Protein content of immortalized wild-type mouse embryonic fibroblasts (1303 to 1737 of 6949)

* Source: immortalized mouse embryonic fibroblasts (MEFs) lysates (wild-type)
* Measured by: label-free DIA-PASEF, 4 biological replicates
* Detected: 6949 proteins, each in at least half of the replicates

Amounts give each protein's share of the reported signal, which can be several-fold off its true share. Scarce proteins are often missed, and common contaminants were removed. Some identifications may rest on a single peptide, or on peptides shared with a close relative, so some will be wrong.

* Hk2; 140 ppm
* Msh6; 140 ppm
* Abcf2; 140 ppm
* Gfm1; 140 ppm
* Ergic1; 140 ppm
* Dcps; 140 ppm
* Itpr3; 140 ppm
* Nup214; 140 ppm
* Atp5mk; 140 ppm
* Dnajc8; 140 ppm
* Msmo1; 140 ppm
* Sh3pxd2b; 140 ppm
* Cd34; 140 ppm
* Itpa; 140 ppm
* Tomm70; 140 ppm
* Ubap2; 140 ppm
* Hexb; 140 ppm
* Ppm1a; 140 ppm
* Dnajb11; 140 ppm
* Clint1; 140 ppm
* Tax1bp3; 140 ppm
* RBBP4; 140 ppm
* RAP2C; 140 ppm
* Atp2b1; 140 ppm
* Gramd1a; 140 ppm
* Sik3; 140 ppm
* Necap1; 140 ppm
* Hmox1; 140 ppm
* Zer1; 130 ppm
* Atp5if1; 130 ppm
* Gna11; 130 ppm
* Dek; 130 ppm
* Clip2; 130 ppm
* Mycbp; 130 ppm
* Gmfb; 130 ppm
* Wasf2; 130 ppm
* Mcam; 130 ppm
* Drg1; 130 ppm
* Dnaaf5; 130 ppm
* Rfc4; 130 ppm
* Lsm4; 130 ppm
* Cav1; 130 ppm
* Tgfb1i1; 130 ppm
* Ubap2l; 130 ppm
* Aarsd1; 130 ppm
* Ldhb; 130 ppm
* Clns1a; 130 ppm
* Prrc2a; 130 ppm
* Ppm1g; 130 ppm
* Aip; 130 ppm
* Chmp1b2; 130 ppm
* Anxa11; 130 ppm
* Emc4; 130 ppm
* Sart3; 130 ppm
* Srrt; 130 ppm
* Trmt112; 130 ppm
* Pafah1b3; 130 ppm
* Blmh; 130 ppm
* Ube2h; 130 ppm
* Atp13a1; 130 ppm
* Creld2; 130 ppm
* Lamp2; 130 ppm
* Mrto4; 130 ppm
* Ptpn12; 130 ppm
* Coa3; 130 ppm
* S100a13; 130 ppm
* Fhl3; 130 ppm
* Chmp1a; 130 ppm
* Pgam5; 130 ppm
* Stam2; 130 ppm
* Trim16; 130 ppm
* Slirp; 130 ppm
* Ctsl; 130 ppm
* Smc4; 130 ppm
* Klc1; 130 ppm
* Ipo11; 130 ppm
* Erp44; 130 ppm
* SF3B3; 130 ppm
* Hmgb3; 130 ppm
* Taf6l; 130 ppm
* Epdr1; 130 ppm
* Arl3; 130 ppm
* Mrps22; 130 ppm
* Naxe; 130 ppm
* Apoo; 130 ppm
* Naa50; 130 ppm
* Yipf5; 130 ppm
* Impdh1; 130 ppm
* Fbxo6; 130 ppm
* Atxn2; 130 ppm
* Lypla1; 130 ppm
* Rfc3; 130 ppm
* Hddc2; 130 ppm
* Pycr1; 130 ppm
* Fam162a; 130 ppm
* Gaa; 130 ppm
* Pus1; 130 ppm
* Edf1; 130 ppm
* Emd; 130 ppm
* Kif21a; 130 ppm
* Cyp20a1; 130 ppm
* Ap1m1; 130 ppm
* LSM8; 130 ppm
* Chd5; 130 ppm
* Ipo4; 130 ppm
* Nras; 130 ppm
* Abcc3; 130 ppm
* Vps13c; 130 ppm
* ARIH1; 130 ppm
* Uchl5; 130 ppm
* Rabgap1; 130 ppm
* Map2k3; 130 ppm
* Ndufaf2; 130 ppm
* Ephx1; 130 ppm
* Wdr43; 130 ppm
* Gyg1; 130 ppm
* Tmx1; 130 ppm
* Ccdc83; 130 ppm
* Cbr2; 130 ppm
* Igbp1; 130 ppm
* Nemf; 120 ppm
* Gng12; 120 ppm
* Thap12; 120 ppm
* Ist1; 120 ppm
* Galnt2; 120 ppm
* Cul7; 120 ppm
* Nup98; 120 ppm
* Rbm14; 120 ppm
* Sos1; 120 ppm
* PPIL1; 120 ppm
* Babam2; 120 ppm
* Col5a1; 120 ppm
* Cul4b; 120 ppm
* Lin7c; 120 ppm
* Ampd2; 120 ppm
* Mad2l1; 120 ppm
* Tubg1; 120 ppm
* Pdlim2; 120 ppm
* Rbms1; 120 ppm
* Ptpn11; 120 ppm
* Naga; 120 ppm
* Ndufv1; 120 ppm
* Uba6; 120 ppm
* Ythdf3; 120 ppm
* Tmtc3; 120 ppm
* Psmd9; 120 ppm
* Cisd1; 120 ppm
* Hnrnpl; 120 ppm
* Mtch1; 120 ppm
* Snrpd1; 120 ppm
* Fyco1; 120 ppm
* Eml1; 120 ppm
* Nampt; 120 ppm
* Vwa5a; 120 ppm
* Clptm1; 120 ppm
* Bax; 120 ppm
* Tmed5; 120 ppm
* Cluh; 120 ppm
* Cul3; 120 ppm
* Trip10; 120 ppm
* Emc7; 120 ppm
* Yap1; 120 ppm
* Rsl1d1; 120 ppm
* Septin8; 120 ppm
* Asap2; 120 ppm
* Nfia; 120 ppm
* UBL5; 120 ppm
* Gss; 120 ppm
* Parva; 120 ppm
* Tsg101; 120 ppm
* Erh; 120 ppm
* Mprip; 120 ppm
* Me2; 120 ppm
* Ndufa10; 120 ppm
* Arhgef1; 120 ppm
* Alyref; 120 ppm
* Sucla2; 120 ppm
* Ddx19a; 120 ppm
* Khdrbs1; 120 ppm
* TMA7; 120 ppm
* Slc44a2; 120 ppm
* Rad21; 120 ppm
* Map7d1; 120 ppm
* Gsr; 120 ppm
* GNB1; 120 ppm
* Mob1b; 120 ppm
* Sqstm1; 120 ppm
* Gsk3b; 120 ppm
* Pgm2; 120 ppm
* Pkn2; 120 ppm
* Mical1; 120 ppm
* Scd4; 120 ppm
* Lig3; 120 ppm
* Snrpg; 120 ppm
* Slc12a2; 120 ppm
* Apbb1ip; 120 ppm
* Ptgfrn; 120 ppm
* Nt5c2; 120 ppm
* Emc1; 120 ppm
* Map2k4; 120 ppm
* Eppk1; 120 ppm
* Dctn4; 120 ppm
* Srm; 120 ppm
* Kdm2b; 120 ppm
* Wasl; 120 ppm
* Rexo2; 120 ppm
* Vps4b; 120 ppm
* Helb; 120 ppm
* Ythdf2; 120 ppm
* Bin1; 120 ppm
* Apmap; 120 ppm
* Rab8a; 120 ppm
* Ints11; 120 ppm
* Nsf; 120 ppm
* Abhd12; 120 ppm
* Myl9; 120 ppm
* Chmp3; 120 ppm
* Ppp6r3; 120 ppm
* Tmed4; 120 ppm
* Chd6; 120 ppm
* Lonp1; 120 ppm
* Gak; 120 ppm
* Ak4; 120 ppm
* Spag9; 120 ppm
* Ddah2; 110 ppm
* Tsr1; 110 ppm
* Igf2bp2; 110 ppm
* Banf1; 110 ppm
* Rpa3; 110 ppm
* Cavin2; 110 ppm
* Cactin; 110 ppm
* Stau1; 110 ppm
* Vamp3; 110 ppm
* Yes1; 110 ppm
* Acsl5; 110 ppm
* Stoml2; 110 ppm
* Mrps35; 110 ppm
* Acad8; 110 ppm
* Ikbkb; 110 ppm
* LSM12; 110 ppm
* Gvin1; 110 ppm
* Stat6; 110 ppm
* Srp54; 110 ppm
* Tmem263; 110 ppm
* Dnm3; 110 ppm
* Afg3l2; 110 ppm
* Prkca; 110 ppm
* Srrm2; 110 ppm
* Tyms; 110 ppm
* Chmp2a; 110 ppm
* Ivd; 110 ppm
* Atp5mj; 110 ppm
* Dock7; 110 ppm
* Lrrc40; 110 ppm
* ATP6V1E1; 110 ppm
* Rwdd1; 110 ppm
* Psmb3; 110 ppm
* Cox17; 110 ppm
* Ero1a; 110 ppm
* Hsd17b10; 110 ppm
* Ppp1r12a; 110 ppm
* Rai14; 110 ppm
* Asph; 110 ppm
* Srpk2; 110 ppm
* Grcc10; 110 ppm
* Oga; 110 ppm
* Stk4; 110 ppm
* Clpx; 110 ppm
* Slc25a17; 110 ppm
* Spcs1; 110 ppm
* Eif5b; 110 ppm
* Eps8l2; 110 ppm
* Idi1; 110 ppm
* Armh3; 110 ppm
* Gde1; 110 ppm
* Eef1akmt4; 110 ppm
* Gtpbp1; 110 ppm
* Ctbp2; 110 ppm
* Gga1; 110 ppm
* Hip1r; 110 ppm
* MYL1/MYL3; 110 ppm
* Lgals9; 110 ppm
* Mrpl15; 110 ppm
* U2AF1; 110 ppm
* Zranb2; 110 ppm
* Denr; 110 ppm
* Ecm1; 110 ppm
* Snf8; 110 ppm
* Cpsf6; 110 ppm
* Larp7; 110 ppm
* Lrpap1; 110 ppm
* Papss1; 110 ppm
* Haus5; 110 ppm
* Eif2b4; 110 ppm
* Timm17a; 110 ppm
* Abi1; 110 ppm
* Igf2bp3; 110 ppm
* Snrpa; 110 ppm
* Ckap5; 110 ppm
* Ubtf; 110 ppm
* Hectd1; 110 ppm
* Zpr1; 110 ppm
* FAM120A; 110 ppm
* Nop56; 110 ppm
* Scamp3; 110 ppm
* Phf5a; 110 ppm
* Pde4dip; 110 ppm
* Cavin3; 110 ppm
* Lims1; 110 ppm
* Plk1; 110 ppm
* Ggcx; 110 ppm
* Cdv3; 110 ppm
* Lrp1; 110 ppm
* Cog1; 110 ppm
* Hp1bp3; 110 ppm
* Tfb2m; 110 ppm
* Haus7; 110 ppm
* Ralb; 110 ppm
* Fam136a; 110 ppm
* Dnajc9; 110 ppm
* Gns; 110 ppm
* Rpap3; 110 ppm
* Stim1; 110 ppm
* Mcu; 110 ppm
* Dbnl; 110 ppm
* Preb; 110 ppm
* Slc25a10; 110 ppm
* Actr1a; 110 ppm
* Arfgap3; 110 ppm
* Cept1; 110 ppm
* Rprd1b; 110 ppm
* Fnbp4; 110 ppm
* Ecpas; 110 ppm
* Tmem33; 110 ppm
* Tigd5; 110 ppm
* Fmr1; 110 ppm
* Esyt1; 110 ppm
* Hnrnpa0; 110 ppm
* Ogfr; 110 ppm
* Dync1i2; 110 ppm
* Micall2; 110 ppm
* Cand2; 110 ppm
* Spred1; 110 ppm
* Wnk1; 110 ppm
* Kpna3; 110 ppm
* Tns1; 110 ppm
* Snx27; 110 ppm
* Aga; 110 ppm
* Myo9b; 110 ppm
* Stx6; 100 ppm
* Ifi30; 100 ppm
* Rab22a; 100 ppm
* Stat3; 100 ppm
* Nek7; 100 ppm
* Znrd2; 100 ppm
* Ttc1; 100 ppm
* Lamtor2; 100 ppm
* Tes; 100 ppm
* H2-D1; 100 ppm
* Mrpl22; 100 ppm
* Rdh11; 100 ppm
* Stk24; 100 ppm
* Rfc2; 100 ppm
* Dock1; 100 ppm
* Tomm40; 100 ppm
* Chd4; 100 ppm
* Rwdd4; 100 ppm
* Nmd3; 100 ppm
* Dnajc10; 100 ppm
* RtcA; 100 ppm
* Skic8; 100 ppm
* Igf2r; 100 ppm
* Cpq; 100 ppm
* Ppa2; 100 ppm
* Septin5; 100 ppm
* QKI; 100 ppm
* Nptn; 100 ppm
* Prrc2c; 100 ppm
* Stxbp1; 100 ppm
* Hdgfl2; 100 ppm
* Prkab1; 100 ppm
* Ube2c; 100 ppm
* Dnajc7; 100 ppm
* Cops8; 100 ppm
* Atp11a; 100 ppm
* Dis3; 100 ppm
* Cers2; 100 ppm
* Lypla2; 100 ppm
* Exosc10; 100 ppm
* Emc2; 100 ppm
* Luc7l; 100 ppm
* Echdc3; 100 ppm
* Hpcal1; 100 ppm
* Ogt; 100 ppm
* Lig1; 100 ppm
* Arhgdib; 100 ppm
* Apool; 100 ppm
* F11r; 100 ppm
* Dctn5; 100 ppm
* Nsun2; 100 ppm
* Pitrm1; 100 ppm
* Eci1; 100 ppm
* Wipi2; 100 ppm
* Kdm5c; 100 ppm
* Psmg1; 100 ppm
* Nqo2; 100 ppm
* Piga; 100 ppm
* Agpat4; 100 ppm
* Mesd; 100 ppm
* Timm10; 100 ppm
* Srrm1; 100 ppm
* Arln; 100 ppm
* Psmg2; 100 ppm
* SAR1B; 100 ppm
* Atp6v0d1; 100 ppm
* Uap1; 100 ppm
* Bpnt1; 100 ppm
* Casp6; 100 ppm
* Map2k2; 100 ppm
* Amfr; 100 ppm
* Ebp; 99 ppm
* Myo10; 99 ppm
* Trnt1; 99 ppm
* Dnajb1; 99 ppm
* Cep55; 99 ppm
* Ptpn23; 99 ppm
* Ehd3; 99 ppm
* Ptpra; 99 ppm
* Xpo5; 99 ppm
* Elmo2; 99 ppm
* Rock2; 99 ppm
* Pawr; 99 ppm
* Rbm12; 98 ppm
* Faf1; 98 ppm
* DES; 98 ppm